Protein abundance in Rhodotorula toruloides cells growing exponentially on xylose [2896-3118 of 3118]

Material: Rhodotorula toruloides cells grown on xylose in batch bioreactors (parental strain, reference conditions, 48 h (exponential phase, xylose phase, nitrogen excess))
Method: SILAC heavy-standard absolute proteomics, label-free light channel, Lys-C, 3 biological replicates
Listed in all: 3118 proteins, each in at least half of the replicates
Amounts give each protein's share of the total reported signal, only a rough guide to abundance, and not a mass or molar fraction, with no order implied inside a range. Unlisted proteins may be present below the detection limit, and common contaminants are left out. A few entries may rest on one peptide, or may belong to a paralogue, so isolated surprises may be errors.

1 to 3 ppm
Gene	Description
RHTO_00039	DUF3835 domain-containing protein
RHTO_00059	Transcription initiation factor TFIID subunit 2
RHTO_00090	Mitotic spindle assembly checkpoint protein MAD2
RHTO_00115	Serine/threonine kinase 25
RHTO_00212	Tenascin XB
RHTO_00257	Calcium/calmodulin-dependent protein kinase kinase
RHTO_00298	Component of oligomeric golgi complex 2
RHTO_00343	SNF2-related helicase
RHTO_00351	Phosphoinositide-3-kinase, regulatory subunit 4, p150
RHTO_00390	Golgi apyrase
RHTO_00464	Hexaprenyl-diphosphate synthase
RHTO_00544	Exocyst complex component, exo84 subunit
RHTO_00579	DNA polymerase lambda subunit
RHTO_00681	Centromere/kinetochore protein ZW10
RHTO_00692	Anucleate primary sterigmata protein A
RHTO_00706	Guanine nucleotide exchange factor Vps9
RHTO_00766	Vacuolar protein sorting-associated protein VPS5
RHTO_00777	D-4,5 unsaturated beta-glucuronyl hydrolase, glycoside hydrolase family 88 protein
RHTO_00831	DNA polymerase gamma subunit 1
RHTO_00840	Glycosyltransferase family 32 protein
RHTO_00893	Low temperature viability protein
RHTO_00925	Peptidyl-tRNA hydrolase, PTH1 family
RHTO_00956	U3 small nucleolar RNA-associated protein 25
RHTO_00994	Zinc finger, CCCH-type protein
RHTO_01038	WD repeat protein, regulatory associated protein of mTOR
RHTO_01138	Helicase SWR1
RHTO_01140	Armadillo repeat containing protein
RHTO_01209	Tetratricopeptide repeat containing protein
RHTO_01308	Carbohydrate esterase family 9 protein
RHTO_01393	Spindle pole body component
RHTO_01472	MFS phospholipid transporter
RHTO_01584	Dynamin GTPase
RHTO_01701	Protein of DNA polymerase subunit Cdc27 family
RHTO_01707	DNA-3-methyladenine glycosylase II
RHTO_01769	Shikimate 5-dehydrogenase
RHTO_01787	RNA polymerase II transcription factor b subunit 3
RHTO_01840	Ubiquitin-conjugating enzyme E2 C
RHTO_01897	Dynactin
RHTO_01931	Glycoside hydrolase family 61 protein
RHTO_02008	Transcription initiation factor TFIID subunit 10
RHTO_02051	Uncharacterized protein
RHTO_02071	DSS1/SEM1 family protein
RHTO_02148	Cleavage and polyadenylation specificity factor
RHTO_02261	Ribosome biogenesis protein NOC4
RHTO_02418	SNF2 family helicase
RHTO_02424	GTP-binding protein 1
RHTO_02549	Rho guanyl-nucleotide exchange factor
RHTO_02562	N-acetyltransferase
RHTO_02595	G protein alpha subunit
RHTO_02613	Amidase
RHTO_02629	Phosphatase dcr2
RHTO_02674	Bleomycin hydrolase
RHTO_02734	Mitotic spindle-associated mmxd complex subunit MIP18
RHTO_02860	GARP complex component Vps54
RHTO_03036	Vps51/Vps67 family protein
RHTO_03145	DnaJ family protein
RHTO_03204	SNF7 family protein
RHTO_03311	Programmed cell death protein 2
RHTO_03501	WD repeat protein
RHTO_03627	DASH complex, subunit Duo1
RHTO_03670	ATP-dependent DNA helicase
RHTO_03765	Armadillo-type fold domain containing protein
RHTO_03824	Chaperone regulator
RHTO_03876	Phosphoinositide phospholipase C
RHTO_03889	Phox-like domain-containing protein
RHTO_03897	Guanine deaminase
RHTO_03931	Patatin-like phospholipase domain-containing protein
RHTO_03936	Non-structural maintenance of chromosomes element 4
RHTO_03996	ATP-dependent Clp protease ATP-binding subunit ClpX
RHTO_04013	PAP/25A associated domain family
RHTO_04132	AAA family ATPase Grc3
RHTO_04248	Queuosine salvage protein
RHTO_04262	DNA-directed RNA polymerase subunit
RHTO_04482	Histone deacetylation protein Rxt3
RHTO_04505	Structural maintenance of chromosome 4
RHTO_04615	Nucleolar 27S pre-rRNA processing, Urb2/Npa2
RHTO_04712	DNA excision repair protein ERCC-3
RHTO_04733	Uncharacterized protein
RHTO_04752	Zinc finger, C2H2-type domain containing protein
RHTO_04768	Lipopolysaccharide-modifying protein family protein
RHTO_04915	Glucosamine 6-phosphate N-acetyltransferase
RHTO_04945	Rho guanyl-nucleotide exchange factor
RHTO_05083	Phospholipid-transporting ATPase
RHTO_05279	Condensin complex subunit 3
RHTO_05364	Asparagine synthase (Glutamine-hydrolyzing)
RHTO_05415	Uncharacterized protein
RHTO_05443	ATP-dependent DNA helicase
RHTO_05468	DNA repair protein Rad4
RHTO_05524	Short-chain dehydrogenase/reductase SDR family protein
RHTO_05527	Uncharacterized protein
RHTO_05722	DNA-directed RNA polymerase subunit
RHTO_05804	P-loop containing nucleoside triphosphate hydrolase protein
RHTO_05822	Ubiquitin carboxyl-terminal hydrolase 8
RHTO_05951	Uncharacterized protein
RHTO_05960	Uncharacterized protein
RHTO_05963	Pre-mRNA cleavage complex 2 protein Pcf11
RHTO_06001	CAP-Gly domain-containing protein
RHTO_06006	MAGE family protein
RHTO_06043	Aspartic-type endopeptidase
RHTO_06132	Histone acetyltransferase Gcn5
RHTO_06135	NmrA-like domain containing protein
RHTO_06161	U2-associated protein SR140
RHTO_06225	Kinetochore protein Mis12/MTW1
RHTO_06281	Zn(2)-C6 fungal-type transcription factor
RHTO_06374	Coiled-coil domain-containing protein 55
RHTO_06437	Condensin complex subunit 2
RHTO_06537	Tetratricopeptide repeat containing protein
RHTO_06538	Delta-12 fatty acid desaturase
RHTO_06658	Acyl-protein thioesterase 1
RHTO_06723	Coiled-coil domain-containing protein 75-like protein
RHTO_06725	Flavin-binding monooxygenase
RHTO_06762	Gamma-glutamyltranspeptidase
RHTO_06805	Uncharacterized protein
RHTO_06834	Serine palmitoyltransferase
RHTO_06849	Uncharacterized protein
RHTO_06909	Proteophosphoglycan 5
RHTO_06916	Uncharacterized protein
RHTO_06935	Dynamitin subunit 2
RHTO_07005	Protein tyrosine phosphatase
RHTO_07012	3-(3-hydroxy-phenyl)propionate hydroxylase
RHTO_07035	Protein-tyrosine/Dual-specificity phosphatase
RHTO_07224	Chromosome structural maintenance protein smc5
RHTO_07297	Mitogen-activated protein kinase kinase kinase
RHTO_07465	Ubiquitin-protein ligase E3 C
RHTO_07497	Zinc finger, C3HC-like protein
RHTO_07556	Protein of chromatin modification-related protein EAF7 family
RHTO_07575	Nuclear mRNA splicing factor-associated protein
RHTO_07740	GC-rich sequence DNA-binding factor
RHTO_07808	Alpha-1,2-mannosyltransferase, glycosyltransferase family 4 protein
RHTO_07823	U3 small nucleolar RNA-associated protein 6
RHTO_07951	Binuclear zinc transcription factor
RHTO_07987	DNA mismatch repair protein MutS
RHTO_08004	Glutamyl-tRNA synthetase
RHTO_08035	Arrestin domain protein
TSF1	Elongation factor Ts, mitochondrial

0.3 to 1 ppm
Gene	Name
RHTO_00053	Monooxygenase
RHTO_00081	C6 transcription factor
RHTO_00277	DUF3074 domain-containing protein
RHTO_00327	AP2-associated kinase
RHTO_00473	ATP-dependent RNA helicase DHX36
RHTO_00486	Spindle pole body-associated protein sad1
RHTO_00638	Condensin complex subunit 1
RHTO_00739	Proteophosphoglycan 5
RHTO_00828	Vacuolar protein sorting VPS16
RHTO_01042	3-alpha(Or 20-beta)-hydroxysteroid dehydrogenase
RHTO_01228	Ubiquitin carboxyl-terminal hydrolase
RHTO_01389	Lipase, class 3
RHTO_01425	THO complex subunit 1
RHTO_01435	Phospholipid-transporting ATPase
RHTO_01590	Multi-sensor hybrid histidine kinase
RHTO_01762	Hamartin family protein
RHTO_02026	TGF beta receptor associated protein
RHTO_02155	Reverse transcriptase
RHTO_02195	DNA mismatch repair protein
RHTO_02258	Exosome complex exonuclease RRP6
RHTO_02415	Nitrate reductase (NADH)
RHTO_02516	Pleckstrin-like domain-containing protein
RHTO_02543	Ubiquitin system component Cue
RHTO_02665	GTPase activating protein
RHTO_02675	RNA lariat debranching enzyme
RHTO_02688	C6 transcription factor
RHTO_02830	Regulator of nonsense transcripts 3
RHTO_02876	Inositol or phosphatidylinositol phosphatase
RHTO_02979	Dimethylaniline monooxygenase (N-oxide forming)
RHTO_03050	Phospholipid-transporting ATPase
RHTO_03319	Ribosomal RNA large subunit methyltransferase F
RHTO_03323	WD repeat protein YBl104C-like protein
RHTO_03464	Uncharacterized protein
RHTO_03484	Fasciclin domain containing protein
RHTO_03537	Carboxy-cis,cis-muconate cyclase
RHTO_03556	DNA repair protein rad18
RHTO_03650	Transcription factor
RHTO_03997	Uncharacterized protein
RHTO_04568	Lipase esterase protein
RHTO_04580	Nuclear export protein noc3
RHTO_04714	Uncharacterized protein
RHTO_04907	Outer membrane protein, IML2, mitochondrial/Tetratricopeptide repeat protein 39
RHTO_04955	Amidase
RHTO_04985	DUF625 domain protein
RHTO_05720	Protein of rRNA processing protein family
RHTO_05778	DNA repair protein rad16
RHTO_05887	Kinesin family member 1/13/14
RHTO_05972	Actin patch protein
RHTO_06040	Chitin deacetylase, carbohydrate esterase family 4 protein
RHTO_06243	Mitotic checkpoint family protein
RHTO_06347	Transport protein particle complex subunit
RHTO_06405	Galactose-1-phosphate uridylyltransferase
RHTO_06422	YT521-B-like splicing factor
RHTO_06440	ADP-ribosylation factor-like protein 8b
RHTO_06595	Serine/threonine-protein phosphatase
RHTO_06691	Baculoviral IAP repeat-containing protein 6 (Apollon)
RHTO_06734	Glutaminase GtaA
RHTO_06816	Regulatory protein Ral2
RHTO_06959	Proteophosphoglycan 5
RHTO_07047	Ubiquitin-conjugating enzyme E2 Q
RHTO_07156	Protein-nucleus import-related protein
RHTO_07252	NADPH:quinone reductase Zn-dependent oxidoreductase
RHTO_07254	DHX37 protein
RHTO_07584	Glycosyltransferase family 77 protein
RHTO_07670	Sister chromatid cohesion protein
RHTO_07849	Pyrimidine 5-nucleotidase
RHTO_07916	Component of oligomeric golgi complex 5
RHTO_08041	Protein transporter
RHTO_08127	Mitogen-activated protein kinase organizer 1

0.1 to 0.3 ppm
Symbol	Protein name
RHTO_00815	Cystathionine gamma-synthase
RHTO_00845	Acyl-CoA thioesteraes 11
RHTO_00852	Autophagy-related protein 11
RHTO_02235	SNF3 family helicase/atpase
RHTO_02308	Bromodomain and PHD finger domain containing protein 3
RHTO_02944	Ubiquitin carboxyl-terminal hydrolase 48
RHTO_03221	SH3 domain protein
RHTO_03572	3-methyl-2-oxobutanoate hydroxymethyltransferase
RHTO_03686	tRNA-dihydrouridine synthase
RHTO_03979	Transcriptional repressor NF-X1
RHTO_04369	Checkpoint serine/threonine-protein kinase
RHTO_04654	GTPase inhibitor
RHTO_04687	Serine/threonine protein kinase RIM15
RHTO_04700	Uncharacterized protein
RHTO_05570	NADH oxidase
RHTO_06151	Zn(2)-C6 fungal-type transcription factor
RHTO_06495	MIT domain-containing protein

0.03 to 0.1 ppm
Symbol	Protein name
RHTO_03183	RTA-like protein, two-component response regulator
RHTO_03547	Transcription factor PacC